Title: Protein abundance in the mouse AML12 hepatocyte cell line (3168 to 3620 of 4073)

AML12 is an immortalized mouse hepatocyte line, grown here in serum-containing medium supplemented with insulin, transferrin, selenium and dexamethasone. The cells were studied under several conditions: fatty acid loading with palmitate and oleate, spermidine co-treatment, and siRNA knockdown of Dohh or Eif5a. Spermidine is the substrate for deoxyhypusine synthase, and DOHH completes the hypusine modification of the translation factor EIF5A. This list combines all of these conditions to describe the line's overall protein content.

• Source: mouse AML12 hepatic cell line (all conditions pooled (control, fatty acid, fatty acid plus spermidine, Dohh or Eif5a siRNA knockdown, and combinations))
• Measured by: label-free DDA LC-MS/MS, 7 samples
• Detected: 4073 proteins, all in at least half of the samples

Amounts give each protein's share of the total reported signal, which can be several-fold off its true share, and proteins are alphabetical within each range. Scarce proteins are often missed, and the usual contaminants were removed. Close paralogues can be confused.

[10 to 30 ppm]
gene_name,protein_name
Cog3,Component of oligomeric Golgi complex 3
Parp4,Protein mono-ADP-ribosyltransferase PARP4
Prkacb,cAMP-dependent protein kinase catalytic subunit beta
Samd4b,Protein Smaug homolog 2
Txnl4a,Thioredoxin-like protein 4A

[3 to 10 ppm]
gene,protein
A0A240FAT1,Capsid protein p30
Aars2,"Alanine--tRNA ligase, mitochondrial"
Abcb6,ATP-binding cassette sub-family B member 6
Abhd11,sn-1-specific diacylglycerol lipase ABHD11
Abr,Active breakpoint cluster region-related protein
Abraxas2,BRISC complex subunit Abraxas 2
Acad10,Acyl-CoA dehydrogenase family member 10
Acot2,Acyl-CoA thioesterase 2
Acox3,Peroxisomal acyl-coenzyme A oxidase 3
Acp2,Lysosomal acid phosphatase
Acsl1,Long-chain-fatty-acid--CoA ligase 1
Ada,Adenosine deaminase
Adam17,Disintegrin and metalloproteinase domain-containing protein 17
Agpat3,PlsC domain-containing protein
Akap1,"A-kinase anchor protein 1, mitochondrial"
Akap9,A-kinase anchor protein 9
Ampd3,AMP deaminase
Anapc5,Anaphase-promoting complex subunit 5
Ankrd17,Ankyrin repeat domain-containing protein 17
Ankrd28,Serine/threonine-protein phosphatase 6 regulatory ankyrin repeat subunit A
Ankrd49,Ankyrin repeat domain-containing protein 49
Antxr2,Anthrax toxin receptor
Ap1g2,AP-1 complex subunit gamma-like 2
Apoo,MICOS complex subunit Mic26
Appl1,DCC-interacting protein 13-alpha
Arfgap3,ADP-ribosylation factor GTPase-activating protein 3
Arfip2,Arfaptin-2
Arhgap17,Rho GTPase-activating protein 17
Arhgap35,Glucocorticoid receptor DNA binding factor 1
Arhgap5,Rho GTPase activating protein 5
Arhgef18,Rho guanine nucleotide exchange factor 18
Arl6,ADP-ribosylation factor-like protein 6
Arsb,Arylsulfatase B
Asap1,"Arf-GAP with SH3 domain, ANK repeat and PH domain-containing protein 1"
Asrgl1,Isoaspartyl peptidase/L-asparaginase
Atg12,Ubiquitin-like protein ATG12
Atg3,Ubiquitin-like-conjugating enzyme ATG3
Atg5,Autophagy protein 5
Atl2,Atlastin-2
Atp6ap1,MFLJ00383 protein
Atp6v0c,V-type proton ATPase proteolipid subunit
Auh,"Methylglutaconyl-CoA hydratase, mitochondrial"
B4galnt1,"Beta-1,4-N-acetyl-galactosaminyl transferase 1"
Bnip3l,Uncharacterized protein
Cacul1,CDK2-associated and cullin domain-containing protein 1
Camk2g,Calcium/calmodulin-dependent protein kinase
Card19,CARD domain-containing protein
Cc2d1b,Coiled-coil and C2 domain-containing protein 1B
Ccdc43,Coiled-coil domain-containing protein 43
Ccdc86,Coiled-coil domain-containing protein 86
Ccnh,Cyclin-H
Ccny,Cyclin-Y
Cd2bp2,MKIAA1178 protein
Cdc40,Pre-mRNA-processing factor 17
Cdh2,Cadherin-2
Cdk2,Cyclin-dependent kinase 2
Cdk5rap3,Uncharacterized protein
Cdkn2aip,CDKN2A-interacting protein
Cdkn2aipnl,CDKN2AIP N-terminal-like protein
Cdkn2b,ANK_REP_REGION domain-containing protein
Cetn3,Centrin-3
Chchd1,Small ribosomal subunit protein mS37
Chd8,Chromodomain-helicase-DNA-binding protein 8
Chka,Choline kinase alpha
Cks2,Cyclin-dependent kinases regulatory subunit
Clcn5,H(+)/Cl(-) exchange transporter 5
Clip1,CAP-Gly domain-containing linker protein 1
Clp1,Polyribonucleotide 5'-hydroxyl-kinase Clp1
Cmss1,Protein CMSS1
Cnot10,CCR4-NOT transcription complex subunit 10
Coa7,Cytochrome c oxidase assembly factor 7
Cog1,Conserved oligomeric Golgi complex subunit 1
Cog6,Conserved oligomeric Golgi complex subunit 6
Commd1,COMM domain-containing protein 1
Commd6,COMM domain containing 6
Commd7,Commd7 protein
Cox17,Cytochrome c oxidase copper chaperone
Cpped1,Serine/threonine-protein phosphatase CPPED1
Creg1,Protein CREG1
Cryab,Alpha(B)-crystallin
Ctc1,CST complex subunit CTC1
Cutc,Copper homeostasis protein cutC homolog
Cwc15,Spliceosome-associated protein CWC15 homolog
Cwc27,Spliceosome-associated protein CWC27 homolog
Cyb5r4,Cytochrome b5 reductase 4
Dbr1,Lariat debranching enzyme
Ddi2,Protein DDI1 homolog 2
Ddx19b,RNA helicase
Dhcr7,7-dehydrocholesterol reductase
Dhrs7,Dehydrogenase/reductase SDR family member 7
Dhx16,RNA helicase
Dhx32,Putative pre-mRNA-splicing factor ATP-dependent RNA helicase DHX32
Dhx37,DEAH (Asp-Glu-Ala-His) box polypeptide 37
Dhx38,RNA helicase
Dimt1,rRNA adenine N(6)-methyltransferase
Dlgap4,Disks large-associated protein 4
Dmap1,DNA methyltransferase 1-associated protein 1
Dnttip2,Deoxynucleotidyltransferase terminal-interacting protein 2
Dph5,Diphthine methyl ester synthase
Dtd2,D-aminoacyl-tRNA deacylase 2
Ears2,"Nondiscriminating glutamyl-tRNA synthetase EARS2, mitochondrial"
Echdc2,"Enoyl-CoA hydratase domain-containing protein 2, mitochondrial"
Ehmt2,Histone-lysine N-methyltransferase EHMT2
Eif2d,Eukaryotic translation initiation factor 2D
Eif4e2,Eukaryotic translation initiation factor 4E type 2
Eif4ebp2,Eukaryotic translation initiation factor 4E-binding protein 2
Elmo2,Engulfment and cell motility protein 2
Emc4,ER membrane protein complex subunit 4
Enpp5,MKIAA4152 protein
Epb41,Protein 4.1
Erbb2,Receptor tyrosine-protein kinase erbB-2
Ergic2,Endoplasmic reticulum-Golgi intermediate compartment protein 2
Ergic3,Endoplasmic reticulum-Golgi intermediate compartment protein 3
Erlec1,Uncharacterized protein
Esf1,"ESF1, nucleolar pre-rRNA processing protein, homolog (S. cerevisiae)"
Exosc1,Exosome complex component CSL4
Faf1,FAS-associated factor 1
Fam234a,Protein FAM234A
Fam76b,Protein FAM76B
Fastkd2,"FAST kinase domain-containing protein 2, mitochondrial"
Fggy,FGGY carbohydrate kinase domain-containing protein
Fkbp11,Peptidyl-prolyl cis-trans isomerase FKBP11
Flad1,FAD synthase
Fnbp4,Formin-binding protein 4
Fnta,Uncharacterized protein
Foxk1,Forkhead box protein K1
Foxp1,Forkhead box protein P1
Ftl1,Ferritin
Fuom,Fucose mutarotase
G6pc3,Glucose-6-phosphatase 3
gag-pro-pol,Capsid protein p30
Gbp9,Guanylate-binding protein 9
Ggh,Folate gamma-glutamyl hydrolase
Gm20671,Phosphatidylserine decarboxylase
Golga2,Golgin subfamily A member 2
Golga3,Golgin subfamily A member 3
Golga4,Golgin subfamily A member 4
Gopc,Golgi-associated PDZ and coiled-coil motif-containing protein
Gpm6b,Uncharacterized protein
Gpr39,G-protein-coupled receptor 39
Gps2,G protein pathway suppressor 2
Grik1,Glutamate receptor
Grk2,Beta-adrenergic receptor kinase 1
Grsf1,G-rich sequence factor 1
Gstt2,Glutathione S-transferase theta-2
Gtf3c3,"General transcription factor IIIC, polypeptide 3"
Gys1,"Glycogen [starch] synthase, muscle"
Habp2,Factor VII-activating protease
Hddc3,"Guanosine-3',5'-bis(diphosphate) 3'-pyrophosphohydrolase MESH1"
Hells,Lymphocyte-specific helicase
Hgh1,Protein HGH1 homolog
Hgsnat,Heparan-alpha-glucosaminide N-acetyltransferase
Hid1,Protein HID1
Hk2,Hexokinase-2
Hmgcs1,3-hydroxy-3-methylglutaryl coenzyme A synthase
Hs2st1,Heparan sulfate 2-O-sulfotransferase 1
Hspa13,Heat shock 70 kDa protein 13
Hspa1b,Heat shock 70 kDa protein 1B
Hspg2,Basement membrane-specific heparan sulfate proteoglycan core protein
Iba57,"Iron-sulfur cluster assembly factor IBA57, mitochondrial"
Idi1,Isopentenyl-diphosphate Delta-isomerase
Igf1r,Insulin-like growth factor 1 receptor
Igf2r,Insulin-like growth factor 2 receptor
Imp3,U3 small nucleolar ribonucleoprotein protein IMP3
Imp4,U3 small nucleolar ribonucleoprotein protein IMP4
Insr,Tyrosine-protein kinase receptor
Ints10,Integrator complex subunit 10
Ints11,Integrator complex subunit 11
Ints14,Integrator complex subunit 14
Ints6,Integrator complex subunit 6
Irf2bpl,Probable E3 ubiquitin-protein ligase IRF2BPL
Irgq,Immunity-related GTPase family Q protein
Isy1,Pre-mRNA-splicing factor ISY1 homolog
Itga5,Integrin alpha-5
Itm2b,Integral membrane protein 2B
Iws1,Protein IWS1 homolog
Jagn1,Protein jagunal homolog 1
Jmjd6,Phosphatidylserine receptor transcript variant 2
Kdelr1,ER lumen protein-retaining receptor 1
Kdm5b,Lysine-specific demethylase 5B
Klc1,Kinesin light chain
Kras,Kras protein
Lactb,"Lactamase, beta"
Ldhd,"Probable D-lactate dehydrogenase, mitochondrial"
Lemd2,LEM domain-containing protein 2
Letmd1,LETM1 domain-containing protein 1
Lmcd1,Uncharacterized protein
Lpcat4,Lysophospholipid acyltransferase LPCAT4
Lrpap1,Uncharacterized protein
Lrrc20,Leucine-rich repeat-containing protein 20
Lsg1,Large subunit GTPase 1 homolog
Luzp1,Uncharacterized protein
Lztfl1,Leucine zipper transcription factor-like protein 1
Macf1,Microtubule-actin cross-linking factor 1
Map4k5,Mitogen-activated protein kinase kinase kinase kinase 5
Mbd2,Methyl-CpG-binding domain protein 2
Mbnl1,Muscleblind-like protein 1
Mcee,"Methylmalonyl-CoA epimerase, mitochondrial"
Mcl1,Induced myeloid leukemia cell differentiation protein Mcl-1 homolog
Mecr,"Enoyl-[acyl-carrier-protein] reductase, mitochondrial"
Med14,Mediator of RNA polymerase II transcription subunit 14
Med17,Mediator of RNA polymerase II transcription subunit 17
Mettl13,eEF1A lysine and N-terminal methyltransferase
Mettl16,U6 small nuclear RNA (adenine-(43)-N(6))-methyltransferase
Mfn1,MKIAA4032 protein
Mia3,Transport and Golgi organization protein 1 homolog
Mipep,Mitochondrial intermediate peptidase
mKIAA0687,MKIAA0687 protein
Mmp14,Matrix metalloproteinase-14
Mob4,Uncharacterized protein
Mon2,Protein MON2 homolog
Morf4l1,Mortality factor 4-like protein 1
Mpc1,Mitochondrial pyruvate carrier
Mrpl18,Large ribosomal subunit protein uL18m
Mrpl41,Large ribosomal subunit protein mL41
Mrpl49,Large ribosomal subunit protein mL49
Mrpl9,"39S ribosomal protein L9, mitochondrial"
Mrps18a,"28S ribosomal protein S18a, mitochondrial"
Msra,Mitochondrial peptide methionine sulfoxide reductase
Mta1,Metastasis-associated protein MTA1 isoform 9
Mthfd2,"Bifunctional methylenetetrahydrofolate dehydrogenase/cyclohydrolase, mitochondrial"
Mtif2,"Translation initiation factor IF-2, mitochondrial"
Mtmr10,Myotubularin-related protein 10
Myo9b,Unconventional myosin-IXb
Naa20,N-alpha-acetyltransferase 20
Naprt,Nicotinate phosphoribosyltransferase
Ncald,Neurocalcin-delta
Ncaph,Condensin complex subunit 2
Ncdn,Neurochondrin
Nck2,Cytoplasmic protein NCK2
ND1,NADH-ubiquinone oxidoreductase chain 1
Ndufa3,NADH dehydrogenase [ubiquinone] 1 alpha subcomplex subunit 3
Nectin2,Nectin-2
Nelfa,HDAg domain-containing protein
Nelfcd,Negative elongation factor D
Nfix,Nuclear factor 1
Nfkbib,NF-kappa-B inhibitor beta
Nipbl,Nipped-B-like protein
Nme4,Nucleoside diphosphate kinase
Nmnat3,Nicotinamide/nicotinic acid mononucleotide adenylyltransferase 3
Nob1,RNA-binding protein NOB1
Nrf1,Nrf1 protein
Nsa2,Ribosome biogenesis protein NSA2 homolog
Nt5dc2,5'-nucleotidase domain-containing 2
Nubp1,Cytosolic Fe-S cluster assembly factor NUBP1
Nubpl,Iron-sulfur cluster transfer protein NUBPL
Nudcd3,NudC-like protein
Nudt9,"ADP-ribose pyrophosphatase, mitochondrial"
Numb,Protein numb homolog
Oard1,Macro domain-containing protein
Orc4,Origin recognition complex subunit 4
Otud6b,Ubiquitinyl hydrolase 1
Oxsm,"3-oxoacyl-[acyl-carrier-protein] synthase, mitochondrial"
P2rx4,P2X purinoceptor
Paip2,PAM2 domain-containing protein
Palld,Palladin
Pard3,Par-3 (Partitioning defective 3) homolog (C. elegans)
Patl1,Protein PAT1 homolog 1
Pbk,Lymphokine-activated killer T-cell-originated protein kinase
Pcmtd1,Protein-L-isoaspartate (D-aspartate) O-methyltransferase domain containing 1
Pdcd2,Programmed cell death protein 2
Pde6d,"Retinal rod rhodopsin-sensitive cGMP 3',5'-cyclic phosphodiesterase subunit delta"
Pdlim1,PDZ and LIM domain protein 1
Pdzd8,PDZ domain-containing protein 8
Pex14,Peroxisomal membrane protein PEX14
Pex3,Peroxisomal assembly protein PEX3
Pgghg,Protein-glucosylgalactosylhydroxylysine glucosidase
Pigk,GPI-anchor transamidase
Pik3r4,Non-specific serine/threonine protein kinase
Pla2g6,85/88 kDa calcium-independent phospholipase A2
Plpp2,Ppap2c protein
Polb,DNA polymerase beta
Polr1a,DNA-directed RNA polymerase I subunit RPA1
Polr2d,DNA-directed RNA polymerase II subunit RPB4
Polr2j,DNA-directed RNA polymerase II subunit RPB11
Polr2l,"DNA-directed RNA polymerases I, II, and III subunit RPABC5"
Polr2m,DNA-directed RNA polymerase II subunit GRINL1A
Pomp,Proteasome maturation protein
Pop4,Ribonuclease P protein subunit p29
Pou2f1,POU domain protein
Ppat,Amidophosphoribosyltransferase
Ppic,Peptidyl-prolyl cis-trans isomerase C
Ppif,"Peptidyl-prolyl cis-trans isomerase F, mitochondrial"
Ppil2,RING-type E3 ubiquitin transferase
Ppil3,Peptidyl-prolyl cis-trans isomerase-like 3
Ppil4,Peptidyl-prolyl cis-trans isomerase-like 4
Ppm1f,Protein phosphatase 1F
Ppp1r10,Serine/threonine-protein phosphatase 1 regulatory subunit 10
Ppp1r1b,Protein phosphatase 1 regulatory subunit 1B
Ppp1r2,Protein phosphatase inhibitor 2
Ppp2r5a,Uncharacterized protein
Ppp2r5e,Serine/threonine-protein phosphatase 2A 56 kDa regulatory subunit epsilon isoform
Ppp4r3a,Serine/threonine-protein phosphatase 4 regulatory subunit 3A
Prepl,Prolyl endopeptidase-like
Prkdc,DNA-dependent protein kinase catalytic subunit
Prps2,Ribose-phosphate pyrophosphokinase 2
Psd3,PH and SEC7 domain-containing protein 3
Psmg2,Proteasome assembly chaperone 2
Psmg4,Proteasome assembly chaperone 4
Ptcd2,"Pentatricopeptide repeat-containing protein 2, mitochondrial"
Ptpra,Receptor-type tyrosine-protein phosphatase alpha
Ptprj,Protein-tyrosine-phosphatase
Pvr,Ig-like domain-containing protein
Q3UE11,Procollagen-lysine 5-dioxygenase
Q60842,Chromosome 24p3
Qtrt1,Queuine tRNA-ribosyltransferase catalytic subunit 1
Rab17,Ras-related protein Rab-17
Rad23a,UV excision repair protein RAD23 homolog A
Rbbp5,Retinoblastoma-binding protein 5
Rbfox2,RNA binding protein fox-1 homolog 2
Rbm12b1,RNA-binding protein 12B-A
Rbm6,RNA-binding motif protein 6
Rbpj,Recombining binding protein suppressor of hairless
Rdh13,Retinol dehydrogenase 13
Recql,ATP-dependent DNA helicase
Rfc1,Replication factor C subunit 1
Rhot1,Mitochondrial Rho GTPase 1
Rif1,Telomere-associated protein RIF1
Rimoc1,RAB7A-interacting MON1-CCZ1 complex subunit 1
Rnaseh2c,Ribonuclease H2 subunit C
Rnf114,E3 ubiquitin-protein ligase RNF114
Rnf121,E3 ubiquitin ligase Rnf121
Rnf14,E3 ubiquitin-protein ligase RNF14
Rnf181,E3 ubiquitin-protein ligase RNF181
Rock1,Rho-associated protein kinase 1
Rpp25l,Ribonuclease P protein subunit p25-like protein
Rpp40,Ribonuclease P protein subunit p40
Rprd2,Regulation of nuclear pre-mRNA domain-containing protein 2
Rps6ka4,Ribosomal protein S6 kinase alpha-4
Rsrc2,Arginine/serine-rich coiled-coil protein 2
Rtf1,RNA polymerase-associated protein RTF1 homolog
Rufy2,RUN and FYVE domain-containing 2
Rwdd4,RWD domain-containing protein 4
Sap130,Histone deacetylase complex subunit SAP130
Sars2,"Serine--tRNA ligase, mitochondrial"
Scaf1,"Splicing factor, arginine/serine-rich 19"
Scaf8,SR-related and CTD-associated factor 8
Serpinb5,Serpin B5
Sfswap,"Splicing factor, suppressor of white-apricot homolog"
Sigmar1,Sigma non-opioid intracellular receptor 1
Skic2,Superkiller complex protein 2
Slc12a7,"Solute carrier family 12, member 7"
Slc12a9,Solute carrier family 12 member 9
Slc22a23,Solute carrier family 22 member 23
Slc25a17,Peroxisomal membrane protein PMP34
Slc25a22,Mitochondrial glutamate carrier 1
Slc26a2,Sulfate transporter
Slc2a1,"Solute carrier family 2, facilitated glucose transporter member 1"
Slc44a2,Choline transporter-like protein 2
Slco2a1,Solute carrier organic anion transporter family member
Slco3a1,Solute carrier organic anion transporter family member 3A1
Smad1,Mothers against decapentaplegic homolog 1
Smg9,Nonsense-mediated mRNA decay factor SMG9
Smpd2,Sphingomyelin phosphodiesterase 2
Smpd4,Sphingomyelin phosphodiesterase 4
Smug1,Single-strand selective monofunctional uracil DNA glycosylase
Snx18,Sorting nexin
Snx27,Sorting nexin-27
Snx7,Sorting nexin-7
Sp1,Transcription factor Sp1
Specc1l,Cytospin-A
Spin1,Spindlin-1
Srek1,Splicing regulatory glutamine/lysine-rich protein 1
Srp19,Signal recognition particle 19 kDa protein
Ss18,Protein SSXT
Ssbp3,Single-stranded DNA-binding protein 3
Stambpl1,AMSH-like protease
Stk10,Non-specific serine/threonine protein kinase
Stk38l,Serine/threonine-protein kinase 38-like
Stn1,CST complex subunit STN1
Strbp,Spermatid perinuclear RNA-binding protein
Stx3,Syntaxin-3
Stx8,Syntaxin-8
Supv3l1,"ATP-dependent RNA helicase SUPV3L1, mitochondrial"
Syne2,Nesprin-2
Syvn1,RING-type E3 ubiquitin transferase
Szrd1,SUZ RNA-binding domain-containing
Tacc2,Transforming acidic coiled-coil-containing protein 2
Taf10,Transcription initiation factor TFIID subunit 10
Taf15,"TAF15 RNA polymerase II, TATA box binding protein (TBP)-associated factor"
Tamm41,"Phosphatidate cytidylyltransferase, mitochondrial"
Taok3,Serine/threonine-protein kinase TAO3
Tatdn1,Deoxyribonuclease TATDN1
Tbc1d1,TBC1 domain family member 1
Tbc1d17,Rab-GAP TBC domain-containing protein
Tbc1d8b,TBC1 domain family member 8B
Tbl1xr1,F-box-like/WD repeat-containing protein TBL1XR1
Tbl2,WD_REPEATS_REGION domain-containing protein
Tefm,"Transcription elongation factor, mitochondrial"
Tigar,9630033F20Rik protein
Tinagl1,Tubulointerstitial nephritis antigen-like
Tmem160,Transmembrane protein 160
Tmem165,Putative divalent cation/proton antiporter TMEM165
Tmx4,Thioredoxin domain containing 13
Toe1,Target of EGR1 protein 1
Tpm1,Tropomyosin alpha-1 chain
Tpp2,Tripeptidyl-peptidase 2
Trappc11,Trafficking protein particle complex subunit 11
Trappc13,Trafficking protein particle complex subunit 13
Trappc5,Trafficking protein particle complex subunit 5
Trmt10c,tRNA methyltransferase 10 homolog C
Tspan15,Tetraspanin-15
Tspan9,Tetraspanin
Tssc4,U5 small nuclear ribonucleoprotein TSSC4
Tyms,Thymidylate synthase
Ube2o,(E3-independent) E2 ubiquitin-conjugating enzyme UBE2O
Ube2r2,Ubiquitin-conjugating enzyme E2 R2
Ubp1,Upstream-binding protein 1
Ubr5,E3 ubiquitin-protein ligase UBR5
Uhrf1,E3 ubiquitin-protein ligase UHRF1
Uhrf2,E3 ubiquitin-protein ligase UHRF2
Unc5b,Netrin receptor UNC5
Urb1,Nucleolar pre-ribosomal-associated protein 1
Usp34,Ubiquitinyl hydrolase 1
Usp8,Ubiquitin carboxyl-terminal hydrolase 8
Utp18,U3 small nucleolar RNA-associated protein 18 homolog
Virma,Protein virilizer homolog
Vps18,Vacuolar protein sorting-associated protein 18 homolog
Vps33a,Vacuolar protein sorting 33A (Yeast)
Vps45,Vacuolar protein sorting-associated protein 45
Vrk3,Protein kinase domain-containing protein
Wars2,"Tryptophan--tRNA ligase, mitochondrial"
Washc4,WASH complex subunit 4
Wdfy1,WD repeat and FYVE domain-containing protein 1
Wdr45,WD repeat domain phosphoinositide-interacting protein 4
Wdr74,WD repeat-containing protein 74
Wdr91,WD repeat-containing protein 91
Wipi2,WD repeat domain phosphoinositide-interacting protein 2
Wiz,Protein Wiz
Wls,Protein wntless homolog
Wtap,Female-lethal(2)D homolog
Xrcc1,Uncharacterized protein
Yipf3,Protein YIPF3
Yipf6,Protein YIPF6
Ythdc1,YTH domain-containing protein 1
Ythdf2,YTH domain-containing family protein 2
Yy1,Transcriptional repressor protein YY1
Zc2hc1a,Zinc finger C2HC domain-containing protein 1A
Zc3h14,Zinc finger CCCH domain-containing protein 14
Zdhhc6,Palmitoyltransferase ZDHHC6
Zfp384,Zfp384 protein
Zfp91,E3 ubiquitin-protein ligase ZFP91
Zmiz1,Zinc finger MIZ domain-containing protein 1
Zmynd8,Protein kinase C binding protein 1
Znf281,Zinc finger protein 281
Znf830,Zinc finger protein 830
Zw10,Centromere/kinetochore protein zw10 homolog
Zwilch,Protein zwilch homolog